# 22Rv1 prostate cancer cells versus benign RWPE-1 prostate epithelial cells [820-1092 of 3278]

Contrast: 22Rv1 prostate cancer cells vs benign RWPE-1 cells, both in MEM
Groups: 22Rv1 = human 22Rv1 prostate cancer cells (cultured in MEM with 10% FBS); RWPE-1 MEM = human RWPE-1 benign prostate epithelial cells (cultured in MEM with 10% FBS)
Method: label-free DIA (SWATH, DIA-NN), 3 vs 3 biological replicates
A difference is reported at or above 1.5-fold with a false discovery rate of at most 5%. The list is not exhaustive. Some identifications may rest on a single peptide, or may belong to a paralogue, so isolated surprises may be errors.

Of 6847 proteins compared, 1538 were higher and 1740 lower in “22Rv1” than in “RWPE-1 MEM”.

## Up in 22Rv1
PAN2-PAN3 deadenylation complex catalytic subunit PAN2 (PAN2) [Q504Q3]: 3.3×; Succinate--CoA ligase [GDP-forming] subunit beta, mitochondrial (SUCLG2) [Q96I99]: 3.3×; Transmembrane protein 205 (TMEM205) [Q6UW68]: 3.3×; DNA replication complex GINS protein PSF3 (GINS3) [Q9BRX5]: 3.3×; Peroxisome biogenesis factor 10 (PEX10) [O60683]: 3.3×; Aldehyde dehydrogenase family 3 member A2 (ALDH3A2) [P51648]: 3.3×; Zinc finger protein 654 (ZNF654) [Q8IZM8]: 3.3×; Peptidyl-prolyl cis-trans isomerase B (PPIB) [P23284]: 3.3×; Hypoxia up-regulated protein 1 (HYOU1) [Q9Y4L1]: 3.3×; Mitotic spindle assembly checkpoint protein MAD2A (MAD2L1) [Q13257]: 3.3×; Cystatin-C (CST3) [P01034]: 3.2×; RCC1-like G exchanging factor-like protein (RCC1L) [Q96I51]: 3.2×; Diphosphoinositol polyphosphate phosphohydrolase 2 (NUDT4) [Q9NZJ9]: 3.2×; TRPM8 channel-associated factor 1 (TCAF1) [Q9Y4C2]: 3.2×; Testis-specific Y-encoded-like protein 2 (TSPYL2) [Q9H2G4]: 3.2×; Ubiquitin-protein ligase E3C (UBE3C) [Q15386]: 3.2×; Protein disulfide-isomerase A5 (PDIA5) [Q14554]: 3.2×; Chloride channel protein 2 (CLCN2) [P51788]: 3.2×; Flotillin-2 (FLOT2) [Q14254]: 3.2×; Protein phosphatase 3 catalytic subunit alpha (PPP3CA) [Q08209]: 3.2×; tRNA-dihydrouridine(16/17) synthase [NAD(P)(+)]-like (DUS1L) [Q6P1R4]: 3.2×; D-beta-hydroxybutyrate dehydrogenase, mitochondrial (BDH1) [Q02338]: 3.2×; Mitochondrial 2-oxodicarboxylate carrier (SLC25A21) [Q9BQT8]: 3.2×; Metal cation symporter ZIP14 (SLC39A14) [Q15043]: 3.2×; Decapping and exoribonuclease protein (DXO) [O77932]: 3.2×; Protein IMPACT (IMPACT) [Q9P2X3]: 3.1×; Enoyl-CoA delta isomerase 2 (ECI2) [O75521]: 3.1×; Chromosome transmission fidelity protein 8 homolog (CHTF8) [P0CG13]: 3.1×; Glycerol-3-phosphate dehydrogenase 1-like protein (GPD1L) [Q8N335]: 3.1×.
Bis(monoacylglycero)phosphate synthase CLN5 (CLN5) [O75503]: 3.1×; Aminoacylase-1 (ACY1) [Q03154]: 3.1×; Helicase-like transcription factor (HLTF) [Q14527]: 3.1×; Protein PALS2 (PALS2) [Q9NZW5]: 3.1×; Multiple myeloma tumor-associated protein 2 (MMTAG2) [Q9BU76]: 3.1×; Inosine triphosphate pyrophosphatase (ITPA) [Q9BY32]: 3.1×; Dedicator of cytokinesis protein 7 (DOCK7) [Q96N67]: 3.1×; Islet cell autoantigen 1 (ICA1) [Q05084]: 3.1×; Nucleoside diphosphate-linked moiety X motif 6 (NUDT6) [P53370]: 3.1×; E3 ubiquitin-protein ligase RAD18 (RAD18) [Q9NS91]: 3.1×; Acidic leucine-rich nuclear phosphoprotein 32 family member E (ANP32E) [Q9BTT0]: 3×; Transcription intermediary factor 1-alpha (TRIM24) [O15164]: 3×; Ubiquitin carboxyl-terminal hydrolase 54 (USP54) [Q70EL1]: 3×; F-box only protein 4 (FBXO4) [Q9UKT5]: 3×; Citramalyl-CoA lyase, mitochondrial (CLYBL) [Q8N0X4]: 3×; Filamin-B (FLNB) [O75369]: 3×; Transmembrane protein 65 (TMEM65) [Q6PI78]: 3×; FAD-dependent oxidoreductase domain-containing protein 1 (FOXRED1) [Q96CU9]: 3×; Dephospho-CoA kinase domain-containing protein (DCAKD) [Q8WVC6]: 3×; Nucleoside diphosphate kinase 6 (NME6) [O75414]: 3×; Zinc finger protein 316 (ZNF316) [A6NFI3]: 3×; ATP synthase mitochondrial F1 complex assembly factor 1 (ATPAF1) [Q5TC12]: 3×; Tubulin alpha-1A chain (TUBA1A) [Q71U36]: 3×; Tetratricopeptide repeat protein 38 (TTC38) [Q5R3I4]: 3×; DNA replication complex GINS protein SLD5 (GINS4) [Q9BRT9]: 3×; Peroxisome assembly protein 26 (PEX26) [Q7Z412]: 3×; Sister chromatid cohesion protein DCC1 (DSCC1) [Q9BVC3]: 3×; RAF proto-oncogene serine/threonine-protein kinase (RAF1) [P04049]: 3×; Costars family protein ABRACL (ABRACL) [Q9P1F3]: 3×.
E3 ubiquitin-protein ligase HACE1 (HACE1) [Q8IYU2]: 3×; Protein ARK2N (ARK2N) [Q96B23]: 3×; Intraflagellar transport protein 27 homolog (IFT27) [Q9BW83]: 3×; Na(+)/H(+) exchange regulatory cofactor NHE-RF2 (NHERF2) [Q15599]: 3×; N-acylethanolamine-hydrolyzing acid amidase (NAAA) [Q02083]: 3×; Putative protein-lysine deacylase ABHD14B (ABHD14B) [Q96IU4]: 3×; Alpha-1,6-mannosyl-glycoprotein 2-beta-N-acetylglucosaminyltransferase (MGAT2) [Q10469]: 3×; Protein kinase C delta type (PRKCD) [Q05655]: 3×; Aldo-keto reductase family 1 member C2 (AKR1C2) [P52895]: 3×; Deoxyribonuclease TATDN3 (TATDN3) [Q17R31]: 2.9×; Serine/threonine-protein kinase PAK 4 (PAK4) [O96013]: 2.9×; Formylglycine-generating enzyme (SUMF1) [Q8NBK3]: 2.9×; Desumoylating isopeptidase 1 (DESI1) [Q6ICB0]: 2.9×; L-xylulose reductase (DCXR) [Q7Z4W1]: 2.9×; Tubulin-specific chaperone D (TBCD) [Q9BTW9]: 2.9×; Lambda-crystallin homolog (CRYL1) [Q9Y2S2]: 2.9×; Phospholipase DDHD1 (DDHD1) [Q8NEL9]: 2.9×; N-sulphoglucosamine sulphohydrolase (SGSH) [P51688]: 2.9×; DNA mismatch repair protein Mlh1 (MLH1) [P40692]: 2.9×; Translation machinery-associated protein 7 (TMA7) [Q9Y2S6]: 2.9×; DCC-interacting protein 13-alpha (APPL1) [Q9UKG1]: 2.9×; Seizure 6-like protein 2 (SEZ6L2) [Q6UXD5]: 2.9×; Quinone oxidoreductase (CRYZ) [Q08257]: 2.9×; Regulation of nuclear pre-mRNA domain-containing protein 1A (RPRD1A) [Q96P16]: 2.9×; Microtubule cross-linking factor 2 (MTCL2) [O94964]: 2.9×; Protein FMC1 homolog (FMC1) [Q96HJ9]: 2.9×; Glutathione S-transferase Mu 3 (GSTM3) [P21266]: 2.9×; Serine/threonine-protein kinase VRK3 (VRK3) [Q8IV63]: 2.9×; TBC1 domain family member 5 (TBC1D5) [Q92609]: 2.9×.
Inosine-5'-monophosphate dehydrogenase 2 (IMPDH2) [P12268]: 2.9×; Mitochondrial tRNA-specific 2-thiouridylase 1 (TRMU) [O75648]: 2.9×; BolA-like protein 1 (BOLA1) [Q9Y3E2]: 2.8×; Profilin-2 (PFN2) [P35080]: 2.8×.

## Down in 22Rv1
EH domain-containing protein 1 (EHD1) [Q9H4M9]: 3.9×; Zinc finger protein 384 (ZNF384) [Q8TF68]: 3.9×; CD9 antigen (CD9) [P21926]: 3.9×; ERO1-like protein alpha (ERO1A) [Q96HE7]: 3.9×; ETS-related transcription factor Elf-3 (ELF3) [P78545]: 3.9×; Vacuolar ATPase assembly integral membrane protein VMA21 (VMA21) [Q3ZAQ7]: 3.8×; HSPB1-associated protein 1 (HSPBAP1) [Q96EW2]: 3.8×; Cordon-bleu protein-like 1 (COBLL1) [Q53SF7]: 3.8×; Histone H2B type 1-K (H2BC12/H2BC12L/H2BC5/…) [O60814]: 3.8×; Antigen peptide transporter 2 (TAP2) [Q03519]: 3.8×; Prostaglandin F2 receptor negative regulator (PTGFRN) [Q9P2B2]: 3.8×; E3 ubiquitin-protein ligase TRIM41 (TRIM41) [Q8WV44]: 3.8×; Thioredoxin reductase-like selenoprotein T (SELENOT) [P62341]: 3.8×; Tuftelin (TUFT1) [Q9NNX1]: 3.8×; Rho guanine nucleotide exchange factor 1 (ARHGEF1) [Q92888]: 3.8×; Signal-transducing adaptor protein 2 (STAP2) [Q9UGK3]: 3.8×; Chloride intracellular channel protein 3 (CLIC3) [O95833]: 3.8×; Heat shock protein beta-8 (HSPB8) [Q9UJY1]: 3.8×; BAR/IMD domain-containing adapter protein 2 (BAIAP2) [Q9UQB8]: 3.7×; Plasmanylethanolamine desaturase 1 (PEDS1) [A5PLL7]: 3.7×; Protein YIPF5 (YIPF5) [Q969M3]: 3.7×; ATP-dependent RNA helicase DDX18 (DDX18) [Q9NVP1]: 3.7×; Involucrin (IVL) [P07476]: 3.7×; Corepressor interacting with RBPJ 1 (CIR1) [Q86X95]: 3.7×; Elongation factor 1-delta (EEF1D) [P29692]: 3.7×; Endophilin-B1 (SH3GLB1) [Q9Y371]: 3.7×; Alpha-parvin (PARVA) [Q9NVD7]: 3.7×; Spectrin alpha chain, non-erythrocytic 1 (SPTAN1) [Q13813]: 3.7×; KH domain-containing RNA-binding protein QKI (QKI) [Q96PU8]: 3.6×.
Regulator of G-protein signaling 10 (RGS10) [O43665]: 3.6×; Replication termination factor 2 (RTF2) [Q9BY42]: 3.6×; Beta-1,4-galactosyltransferase 1 (B4GALT1) [P15291]: 3.6×; Interferon gamma receptor 1 (IFNGR1) [P15260]: 3.6×; Spectrin beta chain, non-erythrocytic 2 (SPTBN2) [O15020]: 3.6×; Equilibrative nucleoside transporter 3 (SLC29A3) [Q9BZD2]: 3.6×; Glutathione S-transferase omega-1 (GSTO1) [P78417]: 3.6×; PDZ and LIM domain protein 7 (PDLIM7) [Q9NR12]: 3.6×; Glycogen phosphorylase, brain form (PYGB) [P11216]: 3.5×; Lymphocyte function-associated antigen 3 (CD58) [P19256]: 3.5×; Rab-like protein 6 (RABL6) [Q3YEC7]: 3.5×; Thioredoxin-related transmembrane protein 2 (TMX2) [Q9Y320]: 3.5×; Endoplasmic reticulum aminopeptidase 1 (ERAP1) [Q9NZ08]: 3.5×; Neutral cholesterol ester hydrolase 1 (NCEH1) [Q6PIU2]: 3.5×; Growth factor receptor-bound protein 7 (GRB7) [Q14451]: 3.5×; Cytochrome c oxidase subunit 7A2-like, mitochondrial (COX7A2L) [O14548]: 3.5×; Glycerol-3-phosphate dehydrogenase, mitochondrial (GPD2) [P43304]: 3.5×; 1-phosphatidylinositol 4,5-bisphosphate phosphodiesterase delta-1 (PLCD1) [P51178]: 3.5×; Tight junction protein 1 (TJP1) [Q07157]: 3.4×; Glutathione peroxidase 1 (GPX1) [P07203]: 3.4×; Required for meiotic nuclear division protein 1 homolog (RMND1) [Q9NWS8]: 3.4×; Fermitin family homolog 1 (FERMT1) [Q9BQL6]: 3.4×; Persulfide dioxygenase ETHE1, mitochondrial (ETHE1) [O95571]: 3.4×; Ephrin type-A receptor 2 (EPHA2) [P29317]: 3.4×; NADP-dependent malic enzyme (ME1) [P48163]: 3.4×; Tensin-3 (TNS3) [Q68CZ2]: 3.4×; Histone H2A type 1 (H2AC11/H2AC7/H2AC20/…) [P0C0S8]: 3.4×; TBC1 domain family member 1 (TBC1D1) [Q86TI0]: 3.4×; Insulin-like growth factor 2 mRNA-binding protein 2 (IGF2BP2) [Q9Y6M1]: 3.4×.
INO80 complex subunit E (INO80E) [Q8NBZ0]: 3.4×; Integrin beta-4 (ITGB4) [P16144]: 3.4×; Neurogenic locus notch homolog protein 1 (NOTCH1) [P46531]: 3.4×; Epidermal growth factor receptor kinase substrate 8-like protein 2 (EPS8L2) [Q9H6S3]: 3.4×; MAP7 domain-containing protein 1 (MAP7D1) [Q3KQU3]: 3.4×; Protein phosphatase 1 regulatory subunit 3D (PPP1R3D) [O95685]: 3.3×; Tumor necrosis factor alpha-induced protein 2 (TNFAIP2) [Q03169]: 3.3×; PDZ domain-containing protein GIPC1 (GIPC1) [O14908]: 3.3×; Protein prune homolog 2 (PRUNE2) [Q8WUY3]: 3.3×; Cadherin-3 (CDH3) [P22223]: 3.3×; Adipocyte plasma membrane-associated protein (APMAP) [Q9HDC9]: 3.3×; Filamin-binding LIM protein 1 (FBLIM1) [Q8WUP2]: 3.3×; Polypeptide N-acetylgalactosaminyltransferase 12 (GALNT12) [Q8IXK2]: 3.3×; Bifunctional 3'-phosphoadenosine 5'-phosphosulfate synthase 2 (PAPSS2) [O95340]: 3.3×; Inactive tyrosine-protein kinase 7 (PTK7) [Q13308]: 3.3×; Caspase-7 (CASP7) [P55210]: 3.3×; Ribosome biogenesis protein NOP53 (NOP53) [Q9NZM5]: 3.3×; 1,5-anhydro-D-fructose reductase (AKR1E2) [Q96JD6]: 3.3×; Myelin protein zero-like protein 2 (MPZL2) [O60487]: 3.3×; Glucocorticoid receptor (NR3C1) [P04150]: 3.3×; Sorting nexin-8 (SNX8) [Q9Y5X2]: 3.3×; Signal transducer and activator of transcription 3 (STAT3) [P40763]: 3.3×; Calpain small subunit 1 (CAPNS1) [P04632]: 3.3×; Short transient receptor potential channel 4-associated protein (TRPC4AP) [Q8TEL6]: 3.3×; Prostasin (PRSS8) [Q16651]: 3.3×; Inhibitor of nuclear factor kappa-B kinase-interacting protein (IKBIP) [Q70UQ0]: 3.3×; Adenosine kinase (ADK) [P55263]: 3.2×; Mitochondrial carrier homolog 1 (MTCH1) [Q9NZJ7]: 3.2×; NFX1-type zinc finger-containing protein 1 (ZNFX1) [Q9P2E3]: 3.2×.
Integrin beta-1 (ITGB1) [P05556]: 3.2×; Jupiter microtubule associated homolog 2 (JPT2) [Q9H910]: 3.2×; Phospholipase D2 (PLD2) [O14939]: 3.2×; Annexin A11 (ANXA11) [P50995]: 3.2×.

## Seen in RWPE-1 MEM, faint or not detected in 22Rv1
DNA-directed RNA polymerase III subunit RPC7 (POLR3G) [O15318]: 3/3 replicates; Ephrin-B1 (EFNB1) [P98172]: 3/3 replicates; Plexin-B1 (PLXNB1) [O43157]: 3/3 replicates; Kallikrein-10 (KLK10) [O43240]: 3/3 replicates; Cdc42 effector protein 1 (CDC42EP1) [Q00587]: 3/3 replicates; Desmocollin-2 (DSC2) [Q02487]: 3/3 replicates; Desmoglein-3 (DSG3) [P32926]: 3/3 replicates; Sp110 nuclear body protein (SP110) [Q9HB58]: 3/3 replicates; RELT-like protein 1 (RELL1) [Q8IUW5]: 3/3 replicates; Interferon regulatory factor 9 (IRF9) [Q00978]: 3/3 replicates; 2'-5'-oligoadenylate synthase-like protein (OASL) [Q15646]: 3/3 replicates; Urokinase-type plasminogen activator (PLAU) [P00749]: 3/3 replicates; Probable JmjC domain-containing histone demethylation protein 2C (JMJD1C) [Q15652]: 3/3 replicates; Solute carrier organic anion transporter family member 4A1 (SLCO4A1) [Q96BD0]: 3/3 replicates; Cysteine-rich motor neuron 1 protein (CRIM1) [Q9NZV1]: 3/3 replicates; Embryonal Fyn-associated substrate (EFS) [O43281]: 3/3 replicates; Aryl hydrocarbon receptor (AHR) [P35869]: 3/3 replicates; ICOS ligand (ICOSLG) [O75144]: 3/3 replicates; Fibroblast growth factor 2 (FGF2) [P09038]: 3/3 replicates; CAP-Gly domain-containing linker protein 4 (CLIP4) [Q8N3C7]: 3/3 replicates; Krueppel-like factor 16 (KLF16) [Q9BXK1]: 3/3 replicates; GPI-N-acetylgalactosamine transferase PGAP4 (PGAP4) [Q9BRR3]: 3/3 replicates.
Ubiquitin carboxyl-terminal hydrolase CYLD (CYLD) [Q9NQC7]: 3/3 replicates; Ubiquitin domain-containing protein 2 (UBTD2) [Q8WUN7]: 3/3 replicates; Tetraspanin-9 (TSPAN9) [O75954]: 3/3 replicates; Interferon regulatory factor 2 (IRF2) [P14316]: 3/3 replicates; Remodeling and spacing factor 1 (RSF1) [Q96T23]: 3/3 replicates; Dystrophin (DMD) [P11532]: 3/3 replicates; SOSS complex subunit B2 (NABP1) [Q96AH0]: 3/3 replicates; MAP7 domain-containing protein 3 (MAP7D3) [Q8IWC1]: 3/3 replicates; Probable E3 ubiquitin-protein ligase HERC6 (HERC6) [Q8IVU3]: 3/3 replicates; Putative homeobox protein Meis3-like 1 (MEIS3P1/MEIS1/MEIS2/…) [A6NDR6]: 3/3 replicates; Protein DOP1B (DOP1B) [Q9Y3R5]: 3/3 replicates; Coiled-coil domain-containing protein 9B (CCDC9B) [Q6ZUT6]: 3/3 replicates; E3 SUMO-protein ligase PIAS1 (PIAS1) [O75925]: 3/3 replicates; Metastasis-associated in colon cancer protein 1 (MACC1) [Q6ZN28]: 3/3 replicates; Sulfotransferase 1E1 (SULT1E1) [P49888]: 3/3 replicates; Spindlin interactor and repressor of chromatin-binding protein (SPINDOC) [Q9BUA3]: 3/3 replicates; HLA class I histocompatibility antigen, alpha chain E (HLA-E) [P13747]: 3/3 replicates; Glycine amidinotransferase, mitochondrial (GATM) [P50440]: 3/3 replicates; Transcription factor AP-2 gamma (TFAP2C) [Q92754]: 3/3 replicates; Transforming growth factor beta-1-induced transcript 1 protein (TGFB1I1) [O43294]: 3/3 replicates; cGMP-specific 3',5'-cyclic phosphodiesterase (PDE5A) [O76074]: 3/3 replicates; Nebulette (NEBL) [O76041]: 3/3 replicates.
Krueppel-like factor 13 (KLF13) [Q9Y2Y9]: 3/3 replicates; Cyclin-dependent kinase 6 (CDK6) [Q00534]: 3/3 replicates; Calcyphosin (CAPS) [Q13938]: 3/3 replicates; Caspase recruitment domain-containing protein 6 (CARD6) [Q9BX69]: 3/3 replicates; Plasmolipin (PLLP) [Q9Y342]: 3/3 replicates; Transcription factor Jun (JUN) [P05412]: 3/3 replicates; Four and a half LIM domains protein 3 (FHL3) [Q13643]: 3/3 replicates; Nidogen-1 (NID1) [P14543]: 3/3 replicates; Sorting nexin-21 (SNX21) [Q969T3]: 3/3 replicates; Solute carrier family 4 member 11 (SLC4A11) [Q8NBS3]: 3/3 replicates; Atypical chemokine receptor 3 (ACKR3) [P25106]: 3/3 replicates; WW domain-containing transcription regulator protein 1 (WWTR1) [Q9GZV5]: 3/3 replicates; Collagen alpha-2(IV) chain (COL4A2) [P08572]: 3/3 replicates; Gap junction beta-3 protein (GJB3) [O75712]: 3/3 replicates; High mobility group protein B4 (HMGB4) [Q8WW32]: 3/3 replicates; Ubiquitin carboxyl-terminal hydrolase 32 (USP32) [Q8NFA0]: 3/3 replicates; Metalloproteinase inhibitor 2 (TIMP2) [P16035]: 3/3 replicates; Follistatin-related protein 1 (FSTL1) [Q12841]: 3/3 replicates; Alpha-2-macroglobulin-like protein 1 (A2ML1) [A8K2U0]: 3/3 replicates; RCC1 domain-containing protein 1 (RCCD1) [A6NED2]: 3/3 replicates; Guanylate-binding protein 4 (GBP4) [Q96PP9]: 3/3 replicates; Ras-related protein Rab-38 (RAB38) [P57729]: 3/3 replicates.
Tyrosine-protein phosphatase non-receptor type substrate 1 (SIRPA) [P78324]: 3/3 replicates; Arf-GAP with Rho-GAP domain, ANK repeat and PH domain-containing protein 3 (ARAP3) [Q8WWN8]: 3/3 replicates; Sushi, von Willebrand factor type A, EGF and pentraxin domain-containing protein 1 (SVEP1) [Q4LDE5]: 3/3 replicates; Serine/threonine-protein kinase SIK3 (SIK3) [Q9Y2K2]: 3/3 replicates; Xylosyltransferase 2 (XYLT2) [Q9H1B5]: 3/3 replicates; Uncharacterized protein KIAA0513 (KIAA0513) [O60268]: 3/3 replicates; Cytoplasmic polyadenylation element-binding protein 3 (CPEB3) [Q8NE35]: 3/3 replicates; Annexin A9 (ANXA9) [O76027]: 3/3 replicates; Suppressor of fused homolog (SUFU) [Q9UMX1]: 3/3 replicates; Tetratricopeptide repeat protein 7A (TTC7A) [Q9ULT0]: 3/3 replicates; Adhesion G-protein coupled receptor G1 (ADGRG1) [Q9Y653]: 3/3 replicates; Kinesin-like protein KIFC3 (KIFC3) [Q9BVG8]: 3/3 replicates; Transmembrane and coiled-coil domain-containing protein 3 (TMCO3) [Q6UWJ1]: 3/3 replicates; Actin-binding LIM protein 3 (ABLIM3) [O94929]: 3/3 replicates; Obscurin-like protein 1 (OBSL1) [O75147]: 3/3 replicates; Methionine aminopeptidase 1D, mitochondrial (METAP1D) [Q6UB28]: 3/3 replicates; Semaphorin-4B (SEMA4B) [Q9NPR2]: 3/3 replicates; Regulator of G-protein signaling 3 (RGS3) [P49796]: 3/3 replicates; N-acetyllactosaminide beta-1,3-N-acetylglucosaminyltransferase 3 (B3GNT3) [Q9Y2A9]: 3/3 replicates; Protein sel-1 homolog 3 (SEL1L3) [Q68CR1]: 3/3 replicates; Phosphatidylinositol 4-phosphate 3-kinase C2 domain-containing subunit beta (PIK3C2B) [O00750]: 3/3 replicates; Transcription factor RelB (RELB) [Q01201]: 3/3 replicates.
Ras and EF-hand domain-containing protein (RASEF) [Q8IZ41]: 3/3 replicates; Protein phosphatase 1 regulatory subunit 3G (PPP1R3G) [B7ZBB8]: 3/3 replicates; Cohesin subunit SA-3 (STAG3) [Q9UJ98]: 3/3 replicates.